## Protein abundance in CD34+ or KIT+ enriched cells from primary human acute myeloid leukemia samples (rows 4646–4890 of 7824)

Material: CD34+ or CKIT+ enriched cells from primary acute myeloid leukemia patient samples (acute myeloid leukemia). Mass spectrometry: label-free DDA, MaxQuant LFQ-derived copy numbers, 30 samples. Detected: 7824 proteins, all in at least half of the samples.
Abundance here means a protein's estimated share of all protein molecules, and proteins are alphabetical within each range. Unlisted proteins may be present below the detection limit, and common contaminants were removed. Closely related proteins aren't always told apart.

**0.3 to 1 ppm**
Symbol,Protein
ACBD5,Acyl-CoA-binding domain-containing protein 5
ACOX3,Peroxisomal acyl-coenzyme A oxidase 3
ACTR5,Actin-related protein 5
ADGRE2,Adhesion G protein-coupled receptor E2
ALG3,"Dol-P-Man:Man(5)GlcNAc(2)-PP-Dol alpha-1,3-mannosyltransferase"
ALG9,"Alpha-1,2-mannosyltransferase ALG9"
ANKRD54,Ankyrin repeat domain-containing protein 54
APH1A,Gamma-secretase subunit APH-1A
APOBEC3F,DNA dC->dU-editing enzyme APOBEC-3F
ARMH3,Armadillo-like helical domain-containing protein 3
ASB6,Ankyrin repeat and SOCS box protein 6
ATF2,Cyclic AMP-dependent transcription factor ATF-2
ATF7,Cyclic AMP-dependent transcription factor ATF-7
ATF7IP,Activating transcription factor 7-interacting protein 1
ATG12,Ubiquitin-like protein ATG12
ATP23,Mitochondrial inner membrane protease ATP23 homolog
ATP6V0A2,V-type proton ATPase 116 kDa subunit a 2
B3GALT6,"Beta-1,3-galactosyltransferase 6"
BLOC1S6,Biogenesis of lysosome-related organelles complex 1 subunit 6
BSDC1,BSD domain-containing protein 1
BTAF1,TATA-binding protein-associated factor 172
C5orf24,UPF0461 protein C5orf24
CAMKK2,Calcium/calmodulin-dependent protein kinase kinase 2
CAMLG,Guided entry of tail-anchored proteins factor CAMLG
CBX2,Chromobox protein homolog 2
CCDC127,Coiled-coil domain-containing protein 127
CCNY,Cyclin-Y
CD180,CD180 antigen
CD300A,CMRF35-like molecule 8
CD84,SLAM family member 5
CDYL,Chromodomain Y-like protein
CENPA,Histone H3-like centromeric protein A
CEP85,Centrosomal protein of 85 kDa
CHEK2,Serine/threonine-protein kinase Chk2
CIZ1,Cip1-interacting zinc finger protein
CLCN7,H(+)/Cl(-) exchange transporter 7
CLEC11A,C-type lectin domain family 11 member A
CLEC2B,C-type lectin domain family 2 member B
CLPTM1L,Lipid scramblase CLPTM1L
CMTM3,CKLF-like MARVEL transmembrane domain-containing protein 3
CNOT6L,CCR4-NOT transcription complex subunit 6-like
COQ8B,"Atypical kinase COQ8B, mitochondrial"
COX11,"Cytochrome c oxidase assembly protein COX11, mitochondrial"
CRACR2A,EF-hand calcium-binding domain-containing protein 4B
CSNK1G2,Casein kinase I isoform gamma-2
CTAGE3P,Putative cTAGE family member 3
CYLD,Ubiquitin carboxyl-terminal hydrolase CYLD
CYTH4,Cytohesin-4
DAXX,Death domain-associated protein 6
DCAF16,DDB1- and CUL4-associated factor 16
DDX31,ATP-dependent DNA helicase DDX31
DENND1A,DENN domain-containing protein 1A
DHX29,ATP-dependent RNA helicase DHX29
DLGAP4,Disks large-associated protein 4
DNAI7,Dynein axonemal intermediate chain 7
DNAJC21,DnaJ homolog subfamily C member 21
DPCD,Protein DPCD
DUSP12,Dual specificity protein phosphatase 12
EAPP,E2F-associated phosphoprotein
EIF3C,Eukaryotic translation initiation factor 3 subunit C
ELAVL4,ELAV-like protein 4
ELOA,Elongin-A
ENDOD1,Endonuclease domain-containing 1 protein
ENOSF1,Mitochondrial enolase superfamily member 1
EPM2AIP1,EPM2A-interacting protein 1
ERCC4,DNA repair endonuclease XPF
ERCC5,DNA excision repair protein ERCC-5
ETNK1,Ethanolamine kinase 1
F8A1,40-kDa huntingtin-associated protein
FAM91A1,Protein FAM91A1
FER1L4,Fer-1-like protein 4
FOXP1,Forkhead box protein P1
FTSJ1,tRNA (cytidine(32)/guanosine(34)-2'-O)-methyltransferase
GALC,Galactocerebrosidase
GFER,FAD-linked sulfhydryl oxidase ALR
GGA2,ADP-ribosylation factor-binding protein GGA2
GLE1,mRNA export factor GLE1
GMPR,GMP reductase 1
GNL2,Nucleolar GTP-binding protein 2
GNPDA2,Glucosamine-6-phosphate deaminase 2
GOLT1B,Vesicle transport protein GOT1B
GPATCH8,G patch domain-containing protein 8
GSE1,Genetic suppressor element 1
GTF2H1,General transcription factor IIH subunit 1
GTF2H3,General transcription factor IIH subunit 3
HDAC6,Protein deacetylase HDAC6
HEATR5B,HEAT repeat-containing protein 5B
HGSNAT,Heparan-alpha-glucosaminide N-acetyltransferase
HLA-DMA,"HLA class II histocompatibility antigen, DM alpha chain"
HLA-DQB1,"HLA class II histocompatibility antigen, DQ beta 1 chain"
HPS6,BLOC-2 complex member HPS6
IDNK,Probable gluconokinase
IDS,Iduronate 2-sulfatase
INTS2,Integrator complex subunit 2
INTS8,Integrator complex subunit 8
IRF2BPL,Probable E3 ubiquitin-protein ligase IRF2BPL
ITPRIP,"Inositol 1,4,5-trisphosphate receptor-interacting protein"
KCTD18,BTB/POZ domain-containing protein KCTD18
KDM2A,Lysine-specific demethylase 2A
KIF4A,Chromosome-associated kinesin KIF4A
KIFBP,KIF-binding protein
KLC3,Kinesin light chain 3
LARP1B,La-related protein 1B
LENG8,Leukocyte receptor cluster member 8
LETMD1,LETM1 domain-containing protein 1
LIN7C,Protein lin-7 homolog C
LITAF,Lipopolysaccharide-induced tumor necrosis factor-alpha factor
MAN2A1,Alpha-mannosidase 2
MAN2B2,Epididymis-specific alpha-mannosidase
MAU2,MAU2 chromatid cohesion factor homolog
MAZ,Myc-associated zinc finger protein
METTL5,rRNA N(6)-adenosine-methyltransferase METTL5
MFN1,Mitofusin-1
MIEF1,Mitochondrial dynamics protein MIEF1
MKRN2,E3 ubiquitin-protein ligase makorin-2
MRFAP1,MORF4 family-associated protein 1
MRM2,"rRNA methyltransferase 2, mitochondrial"
MTF2,Metal-response element-binding transcription factor 2
MTG1,Mitochondrial ribosome-associated GTPase 1
MTHFSD,Methenyltetrahydrofolate synthase domain-containing protein
MTMR12,Myotubularin-related protein 12
MTMR14,"Phosphatidylinositol-3,5-bisphosphate 3-phosphatase MTMR14"
MX2,Interferon-induced GTP-binding protein Mx2
NAA40,N-alpha-acetyltransferase 40
NAGLU,Alpha-N-acetylglucosaminidase
NAT14,Probable N-acetyltransferase 14
NCDN,Neurochondrin
NDEL1,Nuclear distribution protein nudE-like 1
NIBAN2,Protein Niban 2
NKAP,NF-kappa-B-activating protein
NME7,Nucleoside diphosphate kinase homolog 7
NUDT9,"ADP-ribose pyrophosphatase, mitochondrial"
NVL,Nuclear valosin-containing protein-like
OCLN,Occludin
OGFOD1,Prolyl 3-hydroxylase OGFOD1
ORAI1,Calcium release-activated calcium channel protein 1
OXLD1,Oxidoreductase-like domain-containing protein 1
PARP4,Protein mono-ADP-ribosyltransferase PARP4
PARP9,Protein mono-ADP-ribosyltransferase PARP9
PDCL,Phosducin-like protein
PDK2,"[Pyruvate dehydrogenase (acetyl-transferring)] kinase isozyme 2, mitochondrial"
PDPK1,3-phosphoinositide-dependent protein kinase 1
PF4,Platelet factor 4
PGM3,Phosphoacetylglucosamine mutase
PHF2,Lysine-specific demethylase PHF2
PIK3CB,"Phosphatidylinositol 4,5-bisphosphate 3-kinase catalytic subunit beta isoform"
PLEKHF1,Pleckstrin homology domain-containing family F member 1
POGLUT2,Protein O-glucosyltransferase 2
POLA1,DNA polymerase alpha catalytic subunit
POLR3C,DNA-directed RNA polymerase III subunit RPC3
POLR3E,DNA-directed RNA polymerase III subunit RPC5
PON2,Serum paraoxonase/arylesterase 2
PPAN,Suppressor of SWI4 1 homolog
PPP1R11,E3 ubiquitin-protein ligase PPP1R11
PRNP,Major prion protein
PRORP,Mitochondrial ribonuclease P catalytic subunit
PUM2,Pumilio homolog 2
PXN,Paxillin
RAB33B,Ras-related protein Rab-33B
RABGAP1L,Rab GTPase-activating protein 1-like
RABL2A/RABL2B,Rab-like protein 2A
RAD1,Cell cycle checkpoint protein RAD1
RALGAPB,Ral GTPase-activating protein subunit beta
RASA1,Ras GTPase-activating protein 1
RASA2,Ras GTPase-activating protein 2
RBBP6,E3 ubiquitin-protein ligase RBBP6
RCHY1,RING finger and CHY zinc finger domain-containing protein 1
RETREG2,Reticulophagy regulator 2
RFK,Riboflavin kinase
RFXAP,Regulatory factor X-associated protein
RHBDD1,Rhomboid-related protein 4
RIPK3,Receptor-interacting serine/threonine-protein kinase 3
RNASEL,2-5A-dependent ribonuclease
RNPC3,RNA-binding region-containing protein 3
RP9,Retinitis pigmentosa 9 protein
RPS6KB1,Ribosomal protein S6 kinase beta-1
RSBN1L,Lysine-specific demethylase RSBN1L
RSL24D1,Probable ribosome biogenesis protein RLP24
RXRA,Retinoic acid receptor RXR-alpha
RXRB,Retinoic acid receptor RXR-beta
SAP30,Histone deacetylase complex subunit SAP30
SCAF1,"Splicing factor, arginine/serine-rich 19"
SCRN3,Secernin-3
SDF2,Stromal cell-derived factor 2
SELENOO,"Protein adenylyltransferase SelO, mitochondrial"
SFT2D3,Vesicle transport protein SFT2C
SHARPIN,Sharpin
SHROOM3,Protein Shroom3
SLBP,Histone RNA hairpin-binding protein
SLC27A3,Long-chain fatty acid transport protein 3
SLC7A5,Large neutral amino acids transporter small subunit 1
SLMAP,Sarcolemmal membrane-associated protein
SNIP1,Smad nuclear-interacting protein 1
SNX18,Sorting nexin-18
SOAT1,Sterol O-acyltransferase 1
SP1,Transcription factor Sp1
SPNS3,Protein spinster homolog 3
STAB1,Stabilin-1
STBD1,Starch-binding domain-containing protein 1
STXBP5,Syntaxin-binding protein 5
SUMF1,Formylglycine-generating enzyme
SVIL,Supervillin
TADA3,Transcriptional adapter 3
TAF6L,TAF6-like RNA polymerase II p300/CBP-associated factor-associated factor 65 kDa subunit 6L
TAOK1,Serine/threonine-protein kinase TAO1
TATDN3,Deoxyribonuclease TATDN3
TEC,Tyrosine-protein kinase Tec
TFB1M,"Dimethyladenosine transferase 1, mitochondrial"
TMED3,Transmembrane emp24 domain-containing protein 3
TMEM106B,Transmembrane protein 106B
TMEM87A,Transmembrane protein 87A
TRAF2,TNF receptor-associated factor 2
TRAPPC11,Trafficking protein particle complex subunit 11
TRAPPC13,Trafficking protein particle complex subunit 13
TRIM24,Transcription intermediary factor 1-alpha
TRIM4,E3 ubiquitin-protein ligase TRIM4
TRIP11,Thyroid receptor-interacting protein 11
TRUB1,Pseudouridylate synthase TRUB1
TUBGCP4,Gamma-tubulin complex component 4
TXLNG,Gamma-taxilin
UBE2B,Ubiquitin-conjugating enzyme E2 B
UBE2J2,Ubiquitin-conjugating enzyme E2 J2
UBIAD1,UbiA prenyltransferase domain-containing protein 1
UBR5,E3 ubiquitin-protein ligase UBR5
UGGT2,UDP-glucose:glycoprotein glucosyltransferase 2
UPP1,Uridine phosphorylase 1
USP25,Ubiquitin carboxyl-terminal hydrolase 25
USP8,Ubiquitin carboxyl-terminal hydrolase 8
VMA12,Vacuolar ATPase assembly protein VMA12
VPS8,Vacuolar protein sorting-associated protein 8 homolog
VRK3,Serine/threonine-protein kinase VRK3
WBP4,WW domain-binding protein 4
WDR13,WD repeat-containing protein 13
WDR41,WD repeat-containing protein 41
YIF1B,Protein YIF1B
ZBED1,E3 SUMO-protein ligase ZBED1
ZFAND2B,AN1-type zinc finger protein 2B
ZFP36L2,mRNA decay activator protein ZFP36L2
ZFX,Zinc finger X-chromosomal protein
ZGPAT,Zinc finger CCCH-type with G patch domain-containing protein
ZNF148,Zinc finger protein 148
ZNF24,Zinc finger protein 24
ZNF512B,Zinc finger protein 512B
ZNF579,Zinc finger protein 579
ZNF768,Zinc finger protein 768